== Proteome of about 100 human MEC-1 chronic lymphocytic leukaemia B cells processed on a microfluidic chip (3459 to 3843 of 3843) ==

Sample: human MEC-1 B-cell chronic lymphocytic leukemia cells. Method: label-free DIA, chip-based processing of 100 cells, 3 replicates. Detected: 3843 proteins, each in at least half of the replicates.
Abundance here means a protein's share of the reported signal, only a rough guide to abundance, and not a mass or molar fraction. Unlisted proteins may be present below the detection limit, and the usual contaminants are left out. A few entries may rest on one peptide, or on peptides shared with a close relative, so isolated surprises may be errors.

SHPK [Q9UHJ6]: 10 ppm; PLCG1 [P19174]: 10 ppm, found in 2 of 3; NIPBL [Q6KC79]: 10 ppm, found in 2 of 3; VKORC1L1 [Q8N0U8]: 10 ppm, found in 2 of 3; UTP23 [Q9BRU9]: 10 ppm, found in 2 of 3; AKAP8 [O43823]: 10 ppm; IRF2BPL [Q9H1B7]: 10 ppm; TAF4 [O00268]: 10 ppm, found in 2 of 3; NIF3L1 [Q9GZT8]: 9.9 ppm, found in 2 of 3; RASA1 [P20936]: 9.9 ppm, found in 2 of 3; PTDSS1 [P48651]: 9.9 ppm, found in 2 of 3; RBM7 [Q9Y580]: 9.9 ppm, found in 2 of 3; EBP [Q15125]: 9.9 ppm, found in 2 of 3; GATC [O43716]: 9.9 ppm, found in 2 of 3; CEND1 [Q8N111]: 9.8 ppm, found in 2 of 3; AACS [Q86V21]: 9.8 ppm, found in 2 of 3; SMC5 [Q8IY18]: 9.8 ppm, found in 2 of 3; PPOX [P50336]: 9.8 ppm, found in 2 of 3; ITPA [Q9BY32]: 9.8 ppm, found in 2 of 3.
GLRX5 [Q86SX6]: 9.8 ppm, found in 2 of 3; ACAA1 [P09110]: 9.8 ppm, found in 2 of 3; TAOK3 [Q9H2K8]: 9.7 ppm, found in 2 of 3; OAS2 [P29728]: 9.7 ppm, found in 2 of 3; UQCC2 [Q9BRT2]: 9.7 ppm, found in 2 of 3; SLC39A11 [Q8N1S5]: 9.7 ppm, found in 2 of 3; RAB3GAP1 [Q15042]: 9.7 ppm; ETS1 [P14921]: 9.7 ppm, found in 2 of 3; PI4KA [P42356]: 9.6 ppm, found in 2 of 3; RETSAT [Q6NUM9]: 9.6 ppm, found in 2 of 3; MORF4L1 [Q9UBU8]: 9.6 ppm, found in 2 of 3; FDX2 [Q6P4F2]: 9.6 ppm, found in 2 of 3; STX4 [Q12846]: 9.6 ppm, found in 2 of 3; PELO [Q9BRX2]: 9.5 ppm, found in 2 of 3; SELENOS [Q9BQE4]: 9.5 ppm; BTLA [Q7Z6A9]: 9.5 ppm, found in 2 of 3; MNDA [P41218]: 9.5 ppm, found in 2 of 3; OSBPL11 [Q9BXB4]: 9.4 ppm, found in 2 of 3; CENPF [P49454]: 9.4 ppm, found in 2 of 3.
YEATS4 [O95619]: 9.4 ppm, found in 2 of 3; BAZ1A [Q9NRL2]: 9.4 ppm, found in 2 of 3; TBP/TBPL2 [P20226]: 9.4 ppm, found in 2 of 3; BUB1B [O60566]: 9.4 ppm, found in 2 of 3; GALNT12 [Q8IXK2]: 9.4 ppm, found in 2 of 3; ZNF579 [Q8NAF0]: 9.4 ppm, found in 2 of 3; UTP11 [Q9Y3A2]: 9.3 ppm, found in 2 of 3; TXNDC9 [O14530]: 9.3 ppm; EP400 [Q96L91]: 9.3 ppm, found in 2 of 3; CALCOCO2 [Q13137]: 9.3 ppm, found in 2 of 3; SYNRG [Q9UMZ2]: 9.3 ppm, found in 2 of 3; AFG2B [Q9BVQ7]: 9.2 ppm, found in 2 of 3; DBR1 [Q9UK59]: 9.2 ppm, found in 2 of 3; INTS4 [Q96HW7]: 9.2 ppm, found in 2 of 3; LAMTOR2 [Q9Y2Q5]: 9.2 ppm; MTOR [P42345]: 9.2 ppm, found in 2 of 3; DSC2 [Q02487]: 9.2 ppm, found in 2 of 3; FASTKD1 [Q53R41]: 9.2 ppm, found in 2 of 3; TRADD [Q15628]: 9.2 ppm, found in 2 of 3.
TIFA [Q96CG3]: 9.2 ppm, found in 2 of 3; SVIP [Q8NHG7]: 9.1 ppm, found in 2 of 3; RCC1L [Q96I51]: 9.1 ppm; RYBP [Q8N488]: 9.1 ppm, found in 2 of 3; PIGS [Q96S52]: 9.1 ppm, found in 2 of 3; PRKRIP1 [Q9H875]: 9.1 ppm; CUL5 [Q93034]: 9.1 ppm, found in 2 of 3; GET4 [Q7L5D6]: 9.1 ppm, found in 2 of 3; EIF4EBP2 [Q13542]: 9.1 ppm; TTF2 [Q9UNY4]: 9 ppm, found in 2 of 3; METTL26 [Q96S19]: 9 ppm, found in 2 of 3; WDR26 [Q9H7D7]: 9 ppm, found in 2 of 3; NFIC [P08651]: 9 ppm, found in 2 of 3; ORC1 [Q13415]: 9 ppm, found in 2 of 3; TENT4B [Q8NDF8]: 9 ppm, found in 2 of 3; SLC2A3/SLC2A14 [P11169]: 8.9 ppm, found in 2 of 3; PTPA [Q15257]: 8.9 ppm; REL [Q04864]: 8.9 ppm, found in 2 of 3; XPO4 [Q9C0E2]: 8.9 ppm, found in 2 of 3.
REPS1 [Q96D71]: 8.8 ppm; GTPBP6 [O43824]: 8.8 ppm; POLR3C [Q9BUI4]: 8.8 ppm, found in 2 of 3; DTD1 [Q8TEA8]: 8.8 ppm, found in 2 of 3; TATDN1 [Q6P1N9]: 8.8 ppm; BICD2 [Q8TD16]: 8.8 ppm; TAX1BP1 [Q86VP1]: 8.8 ppm, found in 2 of 3; WAPL [Q7Z5K2]: 8.7 ppm, found in 2 of 3; ZNF384 [Q8TF68]: 8.7 ppm, found in 2 of 3; STAM2 [O75886]: 8.7 ppm, found in 2 of 3; TRIM27 [P14373]: 8.7 ppm, found in 2 of 3; PPP1R2 [P41236]: 8.7 ppm; RPUSD3 [Q6P087]: 8.7 ppm, found in 2 of 3; SEMA4D [Q92854]: 8.6 ppm; TYK2 [P29597]: 8.6 ppm, found in 2 of 3; METTL15 [A6NJ78]: 8.6 ppm; KRI1 [Q8N9T8]: 8.6 ppm, found in 2 of 3; FANCD2 [Q9BXW9]: 8.6 ppm; VARS2 [Q5ST30]: 8.6 ppm, found in 2 of 3.
NUMB [P49757]: 8.6 ppm, found in 2 of 3; RDH14 [Q9HBH5]: 8.6 ppm, found in 2 of 3; NEDD1 [Q8NHV4]: 8.6 ppm, found in 2 of 3; SCLY [Q96I15]: 8.6 ppm, found in 2 of 3; EMC3 [Q9P0I2]: 8.5 ppm, found in 2 of 3; PEF1 [Q9UBV8]: 8.5 ppm, found in 2 of 3; GLMN [Q92990]: 8.5 ppm, found in 2 of 3; PPP1R21 [Q6ZMI0]: 8.5 ppm, found in 2 of 3; ELP2 [Q6IA86]: 8.5 ppm; MKRN2 [Q9H000]: 8.5 ppm, found in 2 of 3; IKBKG [Q9Y6K9]: 8.5 ppm; ZMIZ1 [Q9ULJ6]: 8.5 ppm, found in 2 of 3; NVL [O15381]: 8.4 ppm, found in 2 of 3; TMEM192 [Q8IY95]: 8.4 ppm, found in 2 of 3; RPTOR [Q8N122]: 8.4 ppm, found in 2 of 3; LMF2 [Q9BU23]: 8.4 ppm; AFTPH [Q6ULP2]: 8.4 ppm; DENND4A [Q7Z401]: 8.4 ppm, found in 2 of 3; OCC1 [Q8TAD7]: 8.4 ppm.
REPIN1 [Q9BWE0]: 8.4 ppm, found in 2 of 3; RAD51C [O43502]: 8.4 ppm, found in 2 of 3; GBF1 [Q92538]: 8.4 ppm, found in 2 of 3; SNX11 [Q9Y5W9]: 8.4 ppm, found in 2 of 3; NUDT9 [Q9BW91]: 8.4 ppm, found in 2 of 3; BORCS5 [Q969J3]: 8.4 ppm, found in 2 of 3; SKA2 [Q8WVK7]: 8.3 ppm, found in 2 of 3; ENDOD1 [O94919]: 8.3 ppm, found in 2 of 3; SUN2 [Q9UH99]: 8.3 ppm, found in 2 of 3; NAPRT [Q6XQN6]: 8.3 ppm, found in 2 of 3; UTP25 [Q68CQ4]: 8.2 ppm; IVNS1ABP [Q9Y6Y0]: 8.2 ppm, found in 2 of 3; GALNT1 [Q10472]: 8.2 ppm; DCP1A [Q9NPI6]: 8.2 ppm, found in 2 of 3; FBXL6 [Q8N531]: 8.1 ppm, found in 2 of 3; ABCC1 [P33527]: 8.1 ppm; HMX3 [A6NHT5]: 8.1 ppm, found in 2 of 3; GON7 [Q9BXV9]: 8.1 ppm, found in 2 of 3; GOLGB1 [Q14789]: 8.1 ppm, found in 2 of 3.
ALG1 [Q9BT22]: 8 ppm, found in 2 of 3; TDP1 [Q9NUW8]: 8 ppm, found in 2 of 3; BLOC1S3 [Q6QNY0]: 8 ppm, found in 2 of 3; DNAJC1 [Q96KC8]: 8 ppm, found in 2 of 3; MYD88 [Q99836]: 8 ppm, found in 2 of 3; CDK14 [O94921]: 7.9 ppm, found in 2 of 3; PTCD1 [O75127]: 7.9 ppm, found in 2 of 3; ZMYND8 [Q9ULU4]: 7.9 ppm, found in 2 of 3; TBK1 [Q9UHD2]: 7.9 ppm, found in 2 of 3; GOLPH3L [Q9H4A5]: 7.9 ppm, found in 2 of 3; USP16 [Q9Y5T5]: 7.9 ppm, found in 2 of 3; WDR89 [Q96FK6]: 7.9 ppm, found in 2 of 3; NSMCE3 [Q96MG7]: 7.8 ppm, found in 2 of 3; RPAP3 [Q9H6T3]: 7.8 ppm, found in 2 of 3; MYO1C [O00159]: 7.8 ppm, found in 2 of 3; PEX5 [P50542]: 7.8 ppm, found in 2 of 3; GTF2H3 [Q13889]: 7.8 ppm, found in 2 of 3; VPS16 [Q9H269]: 7.8 ppm, found in 2 of 3; MPP1 [Q00013]: 7.7 ppm, found in 2 of 3.
RAB8B [Q92930]: 7.7 ppm, found in 2 of 3; UVRAG [Q9P2Y5]: 7.7 ppm, found in 2 of 3; NMNAT1 [Q9HAN9]: 7.7 ppm, found in 2 of 3; PEX11B [O96011]: 7.7 ppm, found in 2 of 3; POU2AF1 [Q16633]: 7.6 ppm, found in 2 of 3; SPDL1 [Q96EA4]: 7.6 ppm, found in 2 of 3; RPS6KA1 [Q15418]: 7.5 ppm, found in 2 of 3; PRKD2 [Q9BZL6]: 7.5 ppm, found in 2 of 3; CCDC88B [A6NC98]: 7.5 ppm, found in 2 of 3; ARRDC1 [Q8N5I2]: 7.5 ppm, found in 2 of 3; TIPRL [O75663]: 7.5 ppm, found in 2 of 3; MYCBP2 [O75592]: 7.5 ppm, found in 2 of 3; RAB39A/RAB39B [Q14964]: 7.5 ppm, found in 2 of 3; ING5 [Q8WYH8]: 7.5 ppm, found in 2 of 3; CDCA3 [Q99618]: 7.4 ppm; SP3 [Q02447]: 7.4 ppm, found in 2 of 3; RABGAP1 [Q9Y3P9]: 7.4 ppm; CAB39 [Q9Y376]: 7.4 ppm, found in 2 of 3; FANCI [Q9NVI1]: 7.4 ppm, found in 2 of 3.
DNAJC5 [Q9H3Z4]: 7.4 ppm, found in 2 of 3; ATP2A3 [Q93084]: 7.4 ppm, found in 2 of 3; GFER [P55789]: 7.4 ppm; CCDC74A/CCDC74B [Q96AQ1]: 7.4 ppm, found in 2 of 3; KNTC1 [P50748]: 7.4 ppm, found in 2 of 3; ARHGEF7 [Q14155]: 7.3 ppm; SDR39U1 [Q9NRG7]: 7.3 ppm, found in 2 of 3; TOLLIP [Q9H0E2]: 7.3 ppm, found in 2 of 3; HAUS6 [Q7Z4H7]: 7.2 ppm, found in 2 of 3; SRBD1 [Q8N5C6]: 7.2 ppm, found in 2 of 3; ITCH [Q96J02]: 7.2 ppm, found in 2 of 3; IGF2BP2 [Q9Y6M1]: 7.2 ppm; CIZ1 [Q9ULV3]: 7.2 ppm, found in 2 of 3; UFSP2 [Q9NUQ7]: 7.2 ppm, found in 2 of 3; DNAJB14 [Q8TBM8]: 7.1 ppm, found in 2 of 3; IMPA2 [O14732]: 7.1 ppm, found in 2 of 3; GORASP2 [Q9H8Y8]: 7.1 ppm, found in 2 of 3; HIP1 [O00291]: 7.1 ppm, found in 2 of 3; SETD2 [Q9BYW2]: 7.1 ppm.
ARNT [P27540]: 7.1 ppm; NELFCD [Q8IXH7]: 7.1 ppm, found in 2 of 3; TRMT61A [Q96FX7]: 7 ppm, found in 2 of 3; VPS51 [Q9UID3]: 7 ppm, found in 2 of 3; BPNT2 [Q9NX62]: 7 ppm, found in 2 of 3; PDLIM5 [Q96HC4]: 7 ppm, found in 2 of 3; TLK2 [Q86UE8]: 7 ppm, found in 2 of 3; IREB2 [P48200]: 7 ppm, found in 2 of 3; SCFD2 [Q8WU76]: 7 ppm, found in 2 of 3; GNPDA1 [P46926]: 7 ppm, found in 2 of 3; TRIP4 [Q15650]: 7 ppm; ERCC6L [Q2NKX8]: 6.9 ppm, found in 2 of 3; CCNB1 [P14635]: 6.9 ppm, found in 2 of 3; ASAH1 [Q13510]: 6.9 ppm, found in 2 of 3; DTL [Q9NZJ0]: 6.8 ppm, found in 2 of 3; PPP6R2 [O75170]: 6.8 ppm, found in 2 of 3; PBRM1 [Q86U86]: 6.8 ppm, found in 2 of 3; ZNF22 [P17026]: 6.8 ppm, found in 2 of 3; SAMSN1 [Q9NSI8]: 6.8 ppm, found in 2 of 3.
DDX55 [Q8NHQ9]: 6.8 ppm, found in 2 of 3; LYRM4 [Q9HD34]: 6.8 ppm, found in 2 of 3; POLR2M [Q6EEV4]: 6.8 ppm, found in 2 of 3; ALAD [P13716]: 6.8 ppm, found in 2 of 3; BCAR1 [P56945]: 6.7 ppm, found in 2 of 3; PI4KB [Q9UBF8]: 6.7 ppm, found in 2 of 3; C9orf78 [Q9NZ63]: 6.7 ppm, found in 2 of 3; ANKRD44 [Q8N8A2]: 6.7 ppm, found in 2 of 3; SMG7 [Q92540]: 6.7 ppm; MED24 [O75448]: 6.7 ppm, found in 2 of 3; ZC3H13 [Q5T200]: 6.7 ppm, found in 2 of 3; MPHOSPH10 [O00566]: 6.7 ppm, found in 2 of 3; WASHC4 [Q2M389]: 6.7 ppm; VRK2 [Q86Y07]: 6.6 ppm, found in 2 of 3; TIPIN [Q9BVW5]: 6.6 ppm, found in 2 of 3; TTC39C [Q8N584]: 6.6 ppm, found in 2 of 3; PIKFYVE [Q9Y2I7]: 6.6 ppm, found in 2 of 3; EPM2AIP1 [Q7L775]: 6.5 ppm, found in 2 of 3; NAXD [Q8IW45]: 6.5 ppm, found in 2 of 3.
NT5C [Q8TCD5]: 6.4 ppm, found in 2 of 3; CYBA [P13498]: 6.4 ppm, found in 2 of 3; MCM3AP [O60318]: 6.4 ppm, found in 2 of 3; TENT2 [Q6PIY7]: 6.4 ppm, found in 2 of 3; NLN [Q9BYT8]: 6.4 ppm, found in 2 of 3; FAM111B [Q6SJ93]: 6.4 ppm, found in 2 of 3; TSR3 [Q9UJK0]: 6.4 ppm, found in 2 of 3; ATRX [P46100]: 6.4 ppm, found in 2 of 3; SIPA1 [Q96FS4]: 6.3 ppm, found in 2 of 3; CDK7 [P50613]: 6.3 ppm, found in 2 of 3; DDX3Y [O15523]: 6.3 ppm; TRIT1 [Q9H3H1]: 6.3 ppm, found in 2 of 3; SLU7 [O95391]: 6.2 ppm, found in 2 of 3; ESS2 [Q96DF8]: 6.2 ppm, found in 2 of 3; TCF12 [Q99081]: 6.2 ppm, found in 2 of 3; EHBP1L1 [Q8N3D4]: 6.2 ppm, found in 2 of 3; CEP250 [Q9BV73]: 6.2 ppm, found in 2 of 3; CPSF4 [O95639]: 6.2 ppm, found in 2 of 3; PRKCB/PRKCA [P05771]: 6.2 ppm, found in 2 of 3.
XRN1 [Q8IZH2]: 6.2 ppm, found in 2 of 3; TMF1 [P82094]: 6.2 ppm, found in 2 of 3; ARAF [P10398]: 6.2 ppm, found in 2 of 3; DYNC1LI2 [O43237]: 6.1 ppm, found in 2 of 3; TAF5 [Q15542]: 6.1 ppm, found in 2 of 3; SYK [P43405]: 6.1 ppm; ATL2 [Q8NHH9]: 6.1 ppm, found in 2 of 3; TASOR [Q9UK61]: 6.1 ppm, found in 2 of 3; F11R [Q9Y624]: 6.1 ppm, found in 2 of 3; OGFOD1 [Q8N543]: 6 ppm, found in 2 of 3; ZNF320/ZNF729/ZNF716/… [A2RRD8]: 6 ppm, found in 2 of 3; IFNGR1 [P15260]: 6 ppm, found in 2 of 3; GAA [P10253]: 5.9 ppm; NADK2 [Q4G0N4]: 5.9 ppm, found in 2 of 3; TXN2 [Q99757]: 5.9 ppm; CD79B [P40259]: 5.9 ppm, found in 2 of 3; CBLB [Q13191]: 5.9 ppm, found in 2 of 3; PLOD1 [Q02809]: 5.9 ppm, found in 2 of 3; USP24 [Q9UPU5]: 5.9 ppm, found in 2 of 3.
SDCBP [O00560]: 5.8 ppm, found in 2 of 3; INPP5B [P32019]: 5.8 ppm, found in 2 of 3; PMF1 [Q6P1K2]: 5.8 ppm, found in 2 of 3; UBR3 [Q6ZT12]: 5.8 ppm, found in 2 of 3; CIB1 [Q99828]: 5.8 ppm, found in 2 of 3; SLAIN2 [Q9P270]: 5.8 ppm, found in 2 of 3; SFSWAP [Q12872]: 5.8 ppm, found in 2 of 3; TTC27 [Q6P3X3]: 5.7 ppm, found in 2 of 3; MLKL [Q8NB16]: 5.7 ppm, found in 2 of 3; KIF3A [Q9Y496]: 5.7 ppm, found in 2 of 3; MTMR12 [Q9C0I1]: 5.7 ppm, found in 2 of 3; ANAPC5 [Q9UJX4]: 5.7 ppm, found in 2 of 3; ETNK1 [Q9HBU6]: 5.6 ppm, found in 2 of 3; NDUFA12 [Q9UI09]: 5.6 ppm, found in 2 of 3; GTF3C4 [Q9UKN8]: 5.6 ppm, found in 2 of 3; ATPAF2 [Q8N5M1]: 5.6 ppm, found in 2 of 3; MT-ND5 [P03915]: 5.6 ppm, found in 2 of 3; PNKP [Q96T60]: 5.6 ppm, found in 2 of 3; CNTRL [Q7Z7A1]: 5.6 ppm, found in 2 of 3.
KIF23 [Q02241]: 5.5 ppm, found in 2 of 3; TYMP [P19971]: 5.5 ppm, found in 2 of 3; PPM1B [O75688]: 5.5 ppm, found in 2 of 3; EBF2 [Q9HAK2]: 5.5 ppm, found in 2 of 3; PIGT [Q969N2]: 5.5 ppm, found in 2 of 3; CLIP1 [P30622]: 5.4 ppm; ZNF217 [O75362]: 5.4 ppm, found in 2 of 3; CBX1 [P83916]: 5.4 ppm, found in 2 of 3; CMSS1 [Q9BQ75]: 5.4 ppm, found in 2 of 3; SPAG7 [O75391]: 5.4 ppm, found in 2 of 3; TRAF3IP3 [Q9Y228]: 5.4 ppm, found in 2 of 3; PPP2R5D [Q14738]: 5.4 ppm, found in 2 of 3; NAF1 [Q96HR8]: 5.4 ppm, found in 2 of 3; LRRC57 [Q8N9N7]: 5.3 ppm, found in 2 of 3; NME6 [O75414]: 5.3 ppm, found in 2 of 3; MAP2K3 [P46734]: 5.3 ppm, found in 2 of 3; AHR [P35869]: 5.3 ppm, found in 2 of 3; STK17B [O94768]: 5.3 ppm, found in 2 of 3; COG4 [Q9H9E3]: 5.3 ppm, found in 2 of 3.
DNAJC10 [Q8IXB1]: 5.3 ppm, found in 2 of 3; SLC35E1 [Q96K37]: 5.2 ppm, found in 2 of 3; BRD3 [Q15059]: 5.2 ppm, found in 2 of 3; MIA3 [Q5JRA6]: 5.1 ppm, found in 2 of 3; EME1 [Q96AY2]: 5 ppm, found in 2 of 3; DMAP1 [Q9NPF5]: 5 ppm, found in 2 of 3; LRSAM1 [Q6UWE0]: 5 ppm, found in 2 of 3; DTWD2 [Q8NBA8]: 4.9 ppm, found in 2 of 3; REEP4 [Q9H6H4]: 4.9 ppm, found in 2 of 3; RAB1A [P62820]: 4.9 ppm, found in 2 of 3; SREK1 [Q8WXA9]: 4.9 ppm, found in 2 of 3; WIZ [O95785]: 4.9 ppm, found in 2 of 3; UBE4B [O95155]: 4.8 ppm, found in 2 of 3; PPWD1 [Q96BP3]: 4.8 ppm, found in 2 of 3; RANBP9 [Q96S59]: 4.8 ppm, found in 2 of 3; KCNN4 [O15554]: 4.8 ppm, found in 2 of 3; POLB [P06746]: 4.8 ppm, found in 2 of 3; EXOC7 [Q9UPT5]: 4.7 ppm, found in 2 of 3; OSTC [Q9NRP0]: 4.7 ppm, found in 2 of 3.
CDCA7L [Q96GN5]: 4.7 ppm, found in 2 of 3; LRCH3 [Q96II8]: 4.6 ppm, found in 2 of 3; GOLM1 [Q8NBJ4]: 4.6 ppm, found in 2 of 3; LSS [P48449]: 4.5 ppm, found in 2 of 3; PPFIA1 [Q13136]: 4.5 ppm, found in 2 of 3; HYPK [Q9NX55]: 4.4 ppm, found in 2 of 3; PHRF1 [Q9P1Y6]: 4.4 ppm, found in 2 of 3; VMA22 [Q96NT0]: 4.3 ppm, found in 2 of 3; COX7C [P15954]: 4.3 ppm, found in 2 of 3; RIOK2 [Q9BVS4]: 4.2 ppm, found in 2 of 3; ERLEC1 [Q96DZ1]: 4.2 ppm, found in 2 of 3; SP100 [P23497]: 4.1 ppm; SAAL1 [Q96ER3]: 4.1 ppm, found in 2 of 3; RALB [P11234]: 4.1 ppm, found in 2 of 3; SERPINB1 [P30740]: 4.1 ppm, found in 2 of 3; PTPN12 [Q05209]: 4.1 ppm, found in 2 of 3; PHC3 [Q8NDX5]: 4 ppm, found in 2 of 3; ZNF346 [Q9UL40]: 4 ppm, found in 2 of 3; WASHC2A/WASHC2C [Q641Q2]: 3.9 ppm, found in 2 of 3.
ACO1 [P21399]: 3.9 ppm, found in 2 of 3; RAB5B [P61020]: 3.9 ppm, found in 2 of 3; CAPN7 [Q9Y6W3]: 3.8 ppm, found in 2 of 3; NAA30 [Q147X3]: 3.8 ppm, found in 2 of 3; ZMAT2 [Q96NC0]: 3.7 ppm, found in 2 of 3; RNGTT [O60942]: 3.7 ppm, found in 2 of 3; CCNA2 [P20248]: 3.6 ppm, found in 2 of 3; CCNDBP1 [O95273]: 3.6 ppm, found in 2 of 3; TMEM131L [A2VDJ0]: 3.5 ppm; PHF14 [O94880]: 3.5 ppm, found in 2 of 3; MCRIP2 [Q9BUT9]: 3.5 ppm, found in 2 of 3; SMYD3 [Q9H7B4]: 3.5 ppm, found in 2 of 3; PLS1 [Q14651]: 3.5 ppm, found in 2 of 3; BLOC1S1 [P78537]: 3.4 ppm, found in 2 of 3; SLC38A2 [Q96QD8]: 3.4 ppm, found in 2 of 3; SMAP [O00193]: 3.3 ppm, found in 2 of 3; ACOX1 [Q15067]: 3.3 ppm, found in 2 of 3; MTMR2 [Q13614]: 3.3 ppm, found in 2 of 3; APOBEC3A/APOBEC3B [P31941]: 3.2 ppm, found in 2 of 3.
BORCS7 [Q96B45]: 3.2 ppm, found in 2 of 3; TKFC [Q3LXA3]: 3.1 ppm, found in 2 of 3; CDS2 [O95674]: 3.1 ppm, found in 2 of 3; PIP5K1A [Q99755]: 3.1 ppm, found in 2 of 3; JMJD6 [Q6NYC1]: 3 ppm, found in 2 of 3; BIN2 [Q9UBW5]: 2.9 ppm, found in 2 of 3; OBI1 [Q5W0B1]: 2.9 ppm, found in 2 of 3; MRPS21 [P82921]: 2.8 ppm, found in 2 of 3; PRORP [O15091]: 2.8 ppm, found in 2 of 3; CBS [P35520]: 2.7 ppm, found in 2 of 3; ATG7 [O95352]: 2.4 ppm, found in 2 of 3; TMEM237 [Q96Q45]: 2.4 ppm, found in 2 of 3; ANKRD39 [Q53RE8]: 2.4 ppm, found in 2 of 3; ANKRD27 [Q96NW4]: 2.4 ppm, found in 2 of 3; YIPF5 [Q969M3]: 2.4 ppm, found in 2 of 3; SSR3 [Q9UNL2]: 2.4 ppm, found in 2 of 3; AP1S1 [P61966]: 2.2 ppm, found in 2 of 3; WDCP [Q9H6R7]: 2.2 ppm, found in 2 of 3; HIKESHI [Q53FT3]: 2.1 ppm, found in 2 of 3.
STX5 [Q13190]: 2.1 ppm, found in 2 of 3; TNFSF9 [P41273]: 1.5 ppm, found in 2 of 3; GTPBP10 [A4D1E9]: 1.5 ppm, found in 2 of 3; MORC2 [Q9Y6X9]: 1 ppm, found in 2 of 3; GPR183 [P32249]: 0.86 ppm, found in 2 of 3.